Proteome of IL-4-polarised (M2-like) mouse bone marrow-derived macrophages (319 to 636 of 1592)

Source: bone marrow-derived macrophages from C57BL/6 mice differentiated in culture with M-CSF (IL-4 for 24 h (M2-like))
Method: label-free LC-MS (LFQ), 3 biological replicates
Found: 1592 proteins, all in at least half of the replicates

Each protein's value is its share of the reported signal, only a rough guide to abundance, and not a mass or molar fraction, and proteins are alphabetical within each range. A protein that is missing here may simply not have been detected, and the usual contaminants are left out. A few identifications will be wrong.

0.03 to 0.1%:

| Symbol | Accession | Name |
| --- | --- | --- |
| Abhd12 | Q99LR1 | Lysophosphatidylserine lipase ABHD12 |
| Acaa2 | Q8BWT1 | 3-ketoacyl-CoA thiolase, mitochondrial |
| Acp1 | Q9D358 | Low molecular weight phosphotyrosine protein phosphatase |
| Acsl1 | P41216 | Long-chain-fatty-acid--CoA ligase 1 |
| Actn4 | P57780 | Alpha-actinin-4 |
| Actr1a | P61164 | Alpha-centractin |
| Adgre1 | Q61549 | Adhesion G protein-coupled receptor E1 |
| Adh5 | P28474 | Alcohol dehydrogenase class-3 |
| Adss1 | P28650 | Adenylosuccinate synthetase isozyme 1 |
| Adss2 | P46664 | Adenylosuccinate synthetase isozyme 2 |
| Ahcy | P50247 | Adenosylhomocysteinase |
| Ahsa1 | Q8BK64 | Activator of 90 kDa heat shock protein ATPase homolog 1 |
| Aldh9a1 | Q9JLJ2 | 4-trimethylaminobutyraldehyde dehydrogenase |
| Amdhd2 | Q8JZV7 | N-acetylglucosamine-6-phosphate deacetylase |
| Anp32b | Q9EST5 | Acidic leucine-rich nuclear phosphoprotein 32 family member B |
| Anxa11 | P97384 | Annexin A11 |
| Anxa3 | O35639 | Annexin A3 |
| Anxa6 | P14824 | Annexin A6 |
| Anxa7 | Q07076 | Annexin A7 |
| Ap2a2 | P17427 | AP-2 complex subunit alpha-2 |
| Ap2b1 | Q9DBG3 | AP-2 complex subunit beta |
| Arcn1 | Q5XJY5 | Coatomer subunit delta |
| Asl | Q91YI0 | Argininosuccinate lyase |
| Ass1 | P16460 | Argininosuccinate synthase |
| Atic | Q9CWJ9 | Bifunctional purine biosynthesis protein ATIC |
| Atp2a2 | O55143 | Sarcoplasmic/endoplasmic reticulum calcium ATPase 2 |
| Atp5f1c | Q91VR2 | ATP synthase F(1) complex subunit gamma, mitochondrial |
| Atp5pd | Q9DCX2 | ATP synthase peripheral stalk subunit d, mitochondrial |
| Atp6v0a1 | Q9Z1G4 | V-type proton ATPase 116 kDa subunit a 1 |
| Atp6v0d1 | P51863 | V-type proton ATPase subunit d 1 |
| Atp6v1f | Q9D1K2 | V-type proton ATPase subunit F |
| Basp1 | Q91XV3 | Brain acid soluble protein 1 |
| Bax | Q07813 | Apoptosis regulator BAX |
| Blmh | Q8R016 | Bleomycin hydrolase |
| Btf3 | Q64152 | Transcription factor BTF3 |
| Cacybp | Q9CXW3 | Calcyclin-binding protein |
| Cand1 | Q6ZQ38 | Cullin-associated NEDD8-dissociated protein 1 |
| Capn2 | O08529 | Calpain-2 catalytic subunit |
| Capns1 | O88456 | Calpain small subunit 1 |
| Cast | P51125 | Calpastatin |
| Cct4 | P80315 | T-complex protein 1 subunit delta |
| Cct7 | P80313 | T-complex protein 1 subunit eta |
| Cct8 | P42932 | T-complex protein 1 subunit theta |
| Cd74 | P04441 | H-2 class II histocompatibility antigen gamma chain |
| Cdk6 | Q64261 | Cyclin-dependent kinase 6 |
| Clta | O08585 | Clathrin light chain A |
| Cmpk1 | Q9DBP5 | UMP-CMP kinase |
| Colgalt1 | Q8K297 | Procollagen galactosyltransferase 1 |
| Copa | Q8CIE6 | Coatomer subunit alpha |
| Copb2 | O55029 | Coatomer subunit beta' |
| Copg1 | Q9QZE5 | Coatomer subunit gamma-1 |
| Copz1 | P61924 | Coatomer subunit zeta-1 |
| Cox4i1 | P19783 | Cytochrome c oxidase subunit 4 isoform 1, mitochondrial |
| Cox5a | P12787 | Cytochrome c oxidase subunit 5A, mitochondrial |
| Ctsc | P97821 | Dipeptidyl peptidase 1 |
| Ctsh | P49935 | Pro-cathepsin H |
| Ctsz | Q9WUU7 | Cathepsin Z |
| Cyb5a | P56395 | Cytochrome b5 |
| Cybb | Q61093 | NADPH oxidase 2 |
| Cyfip1 | Q7TMB8 | Cytoplasmic FMR1-interacting protein 1 |
| Dctn2 | Q99KJ8 | Dynactin subunit 2 |
| Ddt | O35215 | D-dopachrome decarboxylase |
| Ddx3x/D1Pas1 | Q62167 | ATP-dependent RNA helicase DDX3X |
| Ddx5 | Q61656 | Probable ATP-dependent RNA helicase DDX5 |
| Dera | Q91YP3 | Deoxyribose-phosphate aldolase |
| Dlat | Q8BMF4 | Dihydrolipoyllysine-residue acetyltransferase component of pyruvate dehydrogenase complex, mitochondrial |
| Dld | O08749 | Dihydrolipoyl dehydrogenase, mitochondrial |
| Dnajb11 | Q99KV1 | DnaJ homolog subfamily B member 11 |
| Dpp3 | Q99KK7 | Dipeptidyl peptidase 3 |
| Dstn | Q9R0P5 | Destrin |
| Dynlrb1 | P62627 | Dynein light chain roadblock-type 1 |
| Echs1 | Q8BH95 | Enoyl-CoA hydratase, mitochondrial |
| Eef1d | P57776 | Elongation factor 1-delta |
| Ehd1 | Q9WVK4 | EH domain-containing protein 1 |
| Eif2s1 | Q6ZWX6 | Eukaryotic translation initiation factor 2 subunit 1 |
| Eif2s3x/Eif2s3y | Q9Z0N1 | Eukaryotic translation initiation factor 2 subunit 3, X-linked |
| Eif3b | Q8JZQ9 | Eukaryotic translation initiation factor 3 subunit B |
| Eif3f | Q9DCH4 | Eukaryotic translation initiation factor 3 subunit F |
| Eprs1 | Q8CGC7 | Bifunctional glutamate/proline--tRNA ligase |
| Erp44 | Q9D1Q6 | Endoplasmic reticulum resident protein 44 |
| Etf1 | Q8BWY3 | Eukaryotic peptide chain release factor subunit 1 |
| Evl | P70429 | Ena/VASP-like protein |
| Farsa | Q8C0C7 | Phenylalanine--tRNA ligase alpha subunit |
| Fasn | P19096 | Fatty acid synthase |
| Fau | P62862 | Ubiquitin-like FUBI-ribosomal protein eS30 fusion protein |
| Fdps | Q920E5 | Farnesyl pyrophosphate synthase |
| Fth1 | P09528 | Ferritin heavy chain |
| Ganab | Q8BHN3 | Neutral alpha-glucosidase AB |
| Gars1 | Q9CZD3 | Glycine--tRNA ligase |
| Gclm | O09172 | Glutamate--cysteine ligase regulatory subunit |
| Ggh | Q9Z0L8 | Gamma-glutamyl hydrolase |
| Gla | P51569 | Alpha-galactosidase A |
| Glb1 | P23780 | Beta-galactosidase |
| Glod4 | Q9CPV4 | Glyoxalase domain-containing protein 4 |
| Glrx3 | Q9CQM9 | Glutaredoxin-3 |
| Gnpda1 | O88958 | Glucosamine-6-phosphate deaminase 1 |
| Gns | Q8BFR4 | N-acetylglucosamine-6-sulfatase |
| Gstp1/Gstp2 | P19157 | Glutathione S-transferase P 1 |
| H4c1 | P62806 | Histone H4 |
| Hadha | Q8BMS1 | Trifunctional enzyme subunit alpha, mitochondrial |
| Hdlbp | Q8VDJ3 | Vigilin |
| Hexb | P20060 | Beta-hexosaminidase subunit beta |
| Hmgcl | P38060 | Hydroxymethylglutaryl-CoA lyase, mitochondrial |
| Hnrnpa3 | Q8BG05 | Heterogeneous nuclear ribonucleoprotein A3 |
| Hnrnpab | Q99020 | Heterogeneous nuclear ribonucleoprotein A/B |
| Hnrnpc | Q9Z204 | Heterogeneous nuclear ribonucleoproteins C1/C2 |
| Hnrnpd | Q60668 | Heterogeneous nuclear ribonucleoprotein D0 |
| Hnrnph2 | P70333 | Heterogeneous nuclear ribonucleoprotein H2 |
| Hnrnpm | Q9D0E1 | Heterogeneous nuclear ribonucleoprotein M |
| Hsd17b10 | O08756 | 3-hydroxyacyl-CoA dehydrogenase type-2 |
| Hsd17b4 | P51660 | Peroxisomal multifunctional enzyme type 2 |
| Ifit3 | Q64345 | Interferon-induced protein with tetratricopeptide repeats 3 |
| Immt | Q8CAQ8 | MICOS complex subunit Mic60 |
| Irgm1 | Q60766 | Immunity-related GTPase family M protein 1 |
| Kctd12 | Q6WVG3 | BTB/POZ domain-containing protein KCTD12 |
| Kpnb1 | P70168 | Importin subunit beta-1 |
| Lamp2 | P17047 | Lysosome-associated membrane glycoprotein 2 |
| Lgmn | O89017 | Legumain |
| Lmna | P48678 | Prelamin-A/C |
| Lrp1 | Q91ZX7 | Prolow-density lipoprotein receptor-related protein 1 |
| Lrpap1 | P55302 | Alpha-2-macroglobulin receptor-associated protein |
| Lrrc25 | Q8K1T1 | Leucine-rich repeat-containing protein 25 |
| M6pr | P24668 | Cation-dependent mannose-6-phosphate receptor |
| Mapk1 | P63085 | Mitogen-activated protein kinase 1 |
| Mapk3 | Q63844 | Mitogen-activated protein kinase 3 |
| Mfge8 | P21956 | Lactadherin |
| Mpp1 | P70290 | 55 kDa erythrocyte membrane protein |
| Mrc1 | Q61830 | Macrophage mannose receptor 1 |
| Mtch2 | Q791V5 | Mitochondrial carrier homolog 2 |
| Myo1c | Q9WTI7 | Unconventional myosin-Ic |
| Myo1e | E9Q634 | Unconventional myosin-Ie |
| Myo1g | Q5SUA5 | Unconventional myosin-Ig |
| Myof | Q69ZN7 | Myoferlin |
| Naca | Q60817 | Nascent polypeptide-associated complex subunit alpha |
| Naglu | O88325 | Alpha-N-acetylglucosaminidase |
| Nap1l1 | P28656 | Nucleosome assembly protein 1-like 1 |
| Ncl | P09405 | Nucleolin |
| Necap2 | Q9D1J1 | Adaptin ear-binding coat-associated protein 2 |
| Npepps | Q11011 | Puromycin-sensitive aminopeptidase |
| Npm1 | Q61937 | Nucleophosmin |
| Nsf | P46460 | Vesicle-fusing ATPase |
| Nucb1 | Q02819 | Nucleobindin-1 |
| Oas1a | P11928 | 2'-5'-oligoadenylate synthase 1A |
| Oas3 | Q8VI93 | 2'-5'-oligoadenylate synthase 3 |
| Ogdh | Q60597 | 2-oxoglutarate dehydrogenase complex component E1 |
| Ola1 | Q9CZ30 | Obg-like ATPase 1 |
| Otub1 | Q7TQI3 | Ubiquitin thioesterase OTUB1 |
| Pa2g4 | P50580 | Proliferation-associated protein 2G4 |
| Pabpc1 | P29341 | Polyadenylate-binding protein 1 |
| Park7 | Q99LX0 | Parkinson disease protein 7 homolog |
| Pdcd6ip | Q9WU78 | Programmed cell death 6-interacting protein |
| Pdha1 | P35486 | Pyruvate dehydrogenase E1 component subunit alpha, somatic form, mitochondrial |
| Pdia4 | P08003 | Protein disulfide-isomerase A4 |
| Pepd | Q11136 | Xaa-Pro dipeptidase |
| Pfkp | Q9WUA3 | ATP-dependent 6-phosphofructokinase, platelet type |
| Pgls | Q9CQ60 | 6-phosphogluconolactonase |
| Phb1 | P67778 | Prohibitin 1 |
| Phgdh | Q61753 | D-3-phosphoglycerate dehydrogenase |
| Pld3 | O35405 | 5'-3' exonuclease PLD3 |
| Plek | Q9JHK5 | Pleckstrin |
| Plekho2 | Q8K124 | Pleckstrin homology domain-containing family O member 2 |
| Plin3 | Q9DBG5 | Perilipin-3 |
| Ppib | P24369 | Peptidyl-prolyl cis-trans isomerase B |
| Prpf19 | Q99KP6 | Pre-mRNA-processing factor 19 |
| Prps2 | Q9CS42 | Ribose-phosphate pyrophosphokinase 2 |
| Psap | Q61207 | Prosaposin |
| Psma1 | Q9R1P4 | Proteasome subunit alpha type-1 |
| Psma2 | P49722 | Proteasome subunit alpha type-2 |
| Psmb1 | O09061 | Proteasome subunit beta type-1 |
| Psmb10 | O35955 | Proteasome subunit beta type-10 |
| Psmb3 | Q9R1P1 | Proteasome subunit beta type-3 |
| Psmb4 | P99026 | Proteasome subunit beta type-4 |
| Psmc6 | P62334 | 26S proteasome regulatory subunit 10B |
| Psmd1 | Q3TXS7 | 26S proteasome non-ATPase regulatory subunit 1 |
| Psmd11 | Q8BG32 | 26S proteasome non-ATPase regulatory subunit 11 |
| Psmd2 | Q8VDM4 | 26S proteasome non-ATPase regulatory subunit 2 |
| Ptbp1 | P17225 | Polypyrimidine tract-binding protein 1 |
| Ptges3 | Q9R0Q7 | Prostaglandin E synthase 3 |
| Ptprc | P06800 | Receptor-type tyrosine-protein phosphatase C |
| Rab14 | Q91V41 | Ras-related protein Rab-14 |
| Rab1b | Q9D1G1 | Ras-related protein Rab-1B |
| Rab2a | P53994 | Ras-related protein Rab-2A |
| Rab8a | P55258 | Ras-related protein Rab-8A |
| Rac1/Rac3 | P63001 | Ras-related C3 botulinum toxin substrate 1 |
| Rap2b | P61226 | Ras-related protein Rap-2b |
| Rbm3 | O89086 | RNA-binding protein 3 |
| Renbp | P82343 | N-acylglucosamine 2-epimerase |
| Rhoa | Q9QUI0 | Transforming protein RhoA |
| Rigi | Q6Q899 | Antiviral innate immune response receptor RIG-I |
| Rnf213 | E9Q555 | E3 ubiquitin-protein ligase RNF213 |
| Rnpep | Q8VCT3 | Aminopeptidase B |
| Rpl10/Rpl10l | Q6ZWV3 | Large ribosomal subunit protein uL16 |
| Rpl10a | P53026 | Large ribosomal subunit protein uL1 |
| Rpl13 | P47963 | Large ribosomal subunit protein eL13 |
| Rpl14 | Q9CR57 | Large ribosomal subunit protein eL14 |
| Rpl18a | P62717 | Large ribosomal subunit protein eL20 |
| Rpl23a | P62751 | Large ribosomal subunit protein uL23 |
| Rpl24 | Q8BP67 | Large ribosomal subunit protein eL24 |
| Rpl27 | P61358 | Large ribosomal subunit protein eL27 |
| Rpl3 | P27659 | Large ribosomal subunit protein uL3 |
| Rps12 | P63323 | Small ribosomal subunit protein eS12 |
| Rps15 | P62843 | Small ribosomal subunit protein uS19 |
| Rps15a | P62245 | Small ribosomal subunit protein uS8 |
| Rps20 | P60867 | Small ribosomal subunit protein uS10 |
| Rps23 | P62267 | Small ribosomal subunit protein uS12 |
| Rps24 | P62849 | Small ribosomal subunit protein eS24 |
| Rps7 | P62082 | Small ribosomal subunit protein eS7 |
| Rps9 | Q6ZWN5 | Small ribosomal subunit protein uS4 |
| Rsu1 | Q01730 | Ras suppressor protein 1 |
| Rtn3 | Q9ES97 | Reticulon-3 |
| S100a10 | P08207 | Protein S100-A10 |
| S100a13 | P97352 | Protein S100-A13 |
| Sdha | Q8K2B3 | Succinate dehydrogenase [ubiquinone] flavoprotein subunit, mitochondrial |
| Septin2 | P42208 | Septin-2 |
| Septin7 | O55131 | Septin-7 |
| Sfpq | Q8VIJ6 | Splicing factor, proline- and glutamine-rich |
| Sh3bgrl | Q9JJU8 | Adapter Sh3bgrl |
| Slc3a2 | P10852 | Amino acid transporter heavy chain SLC3A2 |
| Snd1 | Q78PY7 | Staphylococcal nuclease domain-containing protein 1 |
| Snrpd1 | P62315 | Small nuclear ribonucleoprotein Sm D1 |
| Snx1 | Q9WV80 | Sorting nexin-1 |
| Sptan1 | P16546 | Spectrin alpha chain, non-erythrocytic 1 |
| Sqor | Q9R112 | Sulfide:quinone oxidoreductase, mitochondrial |
| Srpra | Q9DBG7 | Signal recognition particle receptor subunit alpha |
| Srsf3 | P84104 | Serine/arginine-rich splicing factor 3 |
| Ssr1 | Q9CY50 | Translocon-associated protein subunit alpha |
| Ssr4 | Q62186 | Translocon-associated protein subunit delta |
| Stat2 | Q9WVL2 | Signal transducer and activator of transcription 2 |
| Stip1 | Q60864 | Stress-induced-phosphoprotein 1 |
| Stmn1 | P54227 | Stathmin |
| Stom | P54116 | Stomatin |
| Stx12 | Q9ER00 | Syntaxin-12 |
| Syk | P48025 | Tyrosine-protein kinase SYK |
| Tapbp | Q9R233 | Tapasin |
| Tcp1 | P11983 | T-complex protein 1 subunit alpha |
| Timm13 | P62075 | Mitochondrial import inner membrane translocase subunit Tim13 |
| Tmed10 | Q9D1D4 | Transmembrane emp24 domain-containing protein 10 |
| Tmed7 | E9Q7G1 | Protein Tmed7 |
| Tnfaip8 | Q921Z5 | Tumor necrosis factor alpha-induced protein 8 |
| Tollip | Q9QZ06 | Toll-interacting protein |
| Tor1aip1 | Q921T2 | Torsin-1A-interacting protein 1 |
| Tpd52 | Q62393 | Tumor protein D52 |
| Tpd52l2 | Q9CYZ2 | Tumor protein D54 |
| Tpm4 | Q6IRU2 | Tropomyosin alpha-4 chain |
| Tpp1 | O89023 | Tripeptidyl-peptidase 1 |
| Trim28 | Q62318 | Transcription intermediary factor 1-beta |
| Tuba4a | P68368 | Tubulin alpha-4A chain |
| Tufm | Q8BFR5 | Elongation factor Tu, mitochondrial |
| Twf1 | Q91YR1 | Twinfilin-1 |
| Twf2 | Q9Z0P5 | Twinfilin-2 |
| Txndc17 | Q9CQM5 | Thioredoxin domain-containing protein 17 |
| Ube2n | P61089 | Ubiquitin-conjugating enzyme E2 N |
| Ufm1 | P61961 | Ubiquitin-fold modifier 1 |
| Uggt1 | Q6P5E4 | UDP-glucose:glycoprotein glucosyltransferase 1 |
| Ugp2 | Q91ZJ5 | UTP--glucose-1-phosphate uridylyltransferase |
| Uqcrc1 | Q9CZ13 | Cytochrome b-c1 complex subunit 1, mitochondrial |
| Usp5 | P56399 | Ubiquitin carboxyl-terminal hydrolase 5 |
| Vamp3 | P63024 | Vesicle-associated membrane protein 3 |
| Vdac1 | Q60932 | Non-selective voltage-gated ion channel VDAC1 |
| Vdac3 | Q60931 | Non-selective voltage-gated ion channel VDAC3 |
| Vps26a | P40336 | Vacuolar protein sorting-associated protein 26A |
| Wars1 | P32921 | Tryptophan--tRNA ligase, cytoplasmic |
| Wasf2 | Q8BH43 | Actin-binding protein WASF2 |
| Xpo1 | Q6P5F9 | Exportin-1 |
| Ywhab | Q9CQV8 | 14-3-3 protein beta/alpha |

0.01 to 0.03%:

| Symbol | Accession | Protein |
| --- | --- | --- |
| Aars1 | Q8BGQ7 | Alanine--tRNA ligase, cytoplasmic |
| Acly | Q91V92 | ATP-citrate synthase |
| Acp5 | Q05117 | Tartrate-resistant acid phosphatase type 5 |
| Alcam | Q61490 | CD166 antigen |
| Ap3d1 | O54774 | AP-3 complex subunit delta-1 |
| Apbb1ip | Q8R5A3 | Amyloid beta A4 precursor protein-binding family B member 1-interacting protein |
| Arhgap1 | Q5FWK3 | Rho GTPase-activating protein 1 |
| Arl8b | Q9CQW2 | ADP-ribosylation factor-like protein 8B |
| Bcat2 | O35855 | Branched-chain-amino-acid aminotransferase, mitochondrial |
| C1qbp | O35658 | Complement component 1 Q subcomponent-binding protein, mitochondrial |
| Clic4 | Q9QYB1 | Chloride intracellular channel protein 4 |
| Cnpy2 | Q9QXT0 | Protein canopy homolog 2 |
| Copb1 | Q9JIF7 | Coatomer subunit beta |
| Cpne3 | Q8BT60 | Copine-3 |
| Ddx39b | Q9Z1N5 | Spliceosome RNA helicase Ddx39b |
| Eif3a | P23116 | Eukaryotic translation initiation factor 3 subunit A |
| Eif3c | Q8R1B4 | Eukaryotic translation initiation factor 3 subunit C |
| Fcgr1 | P26151 | High affinity immunoglobulin gamma Fc receptor I |
| Fkbp2 | P45878 | Peptidyl-prolyl cis-trans isomerase FKBP2 |
| Gna13 | P27601 | Guanine nucleotide-binding protein subunit alpha-13 |
| Grb2 | Q60631 | Growth factor receptor-bound protein 2 |
| Gsdmd | Q9D8T2 | Gasdermin-D |
| Hcls1 | P49710 | Hematopoietic lineage cell-specific protein |
| Hnrnpa0 | Q9CX86 | Heterogeneous nuclear ribonucleoprotein A0 |
| Hspa1a | Q61696 | Heat shock 70 kDa protein 1A |
| Hyou1 | Q9JKR6 | Hypoxia up-regulated protein 1 |
| Impa1 | O55023 | Inositol monophosphatase 1 |
| Lamtor1 | Q9CQ22 | Ragulator complex protein LAMTOR1 |
| Lamtor5 | Q9D1L9 | Ragulator complex protein LAMTOR5 |
| Lpl | P11152 | Lipoprotein lipase |
| Lpxn | Q99N69 | Leupaxin |
| Man2b1 | O09159 | Lysosomal alpha-mannosidase |
| Matr3 | Q8K310 | Matrin-3 |
| Ncf4 | P97369 | Neutrophil cytosol factor 4 |
| Pcyt1a/Pcyt1b | P49586 | Choline-phosphate cytidylyltransferase A |
| Pdhb | Q9D051 | Pyruvate dehydrogenase E1 component subunit beta, mitochondrial |
| Ppp1cc | P63087 | Serine/threonine-protein phosphatase PP1-gamma catalytic subunit |
| Ppp2ca/Ppp2cb | P63330 | Serine/threonine-protein phosphatase 2A catalytic subunit alpha isoform |
| Psmb6 | Q60692 | Proteasome subunit beta type-6 |
| Psmc3 | O88685 | 26S proteasome regulatory subunit 6A |
| Psmc4 | P54775 | 26S proteasome regulatory subunit 6B |
| Psmd3 | P14685 | 26S proteasome non-ATPase regulatory subunit 3 |
| Psmd5 | Q8BJY1 | 26S proteasome non-ATPase regulatory subunit 5 |
| Pygb | Q8CI94 | Glycogen phosphorylase, brain form |
| Qars1 | Q8BML9 | Glutamine--tRNA ligase |
| Rpl21 | O09167 | Large ribosomal subunit protein eL21 |
| Rps11 | P62281 | Small ribosomal subunit protein uS17 |
| Scpep1 | Q920A5 | Retinoid-inducible serine carboxypeptidase |
| Sec22b | O08547 | Vesicle-trafficking protein SEC22b |
| Slc25a1 | Q8JZU2 | Tricarboxylate transport protein, mitochondrial |
| Tfrc | Q62351 | Transferrin receptor protein 1 |
| Tmem106a | Q8VC04 | Transmembrane protein 106A |
| Vars1 | Q9Z1Q9 | Valine--tRNA ligase |